== Phaeodactylum tricornutum rpl2, Large ribosomal subunit protein uL2c [A0T0I1] ==

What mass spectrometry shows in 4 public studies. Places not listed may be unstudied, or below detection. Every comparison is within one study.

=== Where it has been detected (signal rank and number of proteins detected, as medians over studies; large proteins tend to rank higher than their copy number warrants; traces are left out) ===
cultured cells | rank 200 of 3100 (4 studies, 150 to 620)
cultured cells (Phaeodactylum tricornutum with Rhodophyticola sp.) | rank 640 of 4600 (1 study)
cultured cells (Phaeodactylum tricornutum with Marinobacter sp.) | rank 750 of 4300 (1 study)